Ribosomal protein uS12 methylthiotransferase RimO (rimO), Streptomyces coelicolor

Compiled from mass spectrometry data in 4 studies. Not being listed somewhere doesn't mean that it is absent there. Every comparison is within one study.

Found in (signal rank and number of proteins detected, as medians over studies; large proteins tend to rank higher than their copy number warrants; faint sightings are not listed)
- cultured cells; #970 of 1800 (3 studies, 440 to 1200)

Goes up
- strain 2H1I vs wild type, in Streptomyces coelicolor colonies grown on SFM agar: 5.3× (n=3)
- strain 8H1B vs wild type, in Streptomyces coelicolor colonies grown on SFM agar: 3.7× (n=3)
- strain 9H1A vs wild type, in Streptomyces coelicolor colonies grown on SFM agar: 5.8× (n=3)
- strain 9H1B vs wild type, in Streptomyces coelicolor colonies grown on SFM agar: 3.1× (n=3)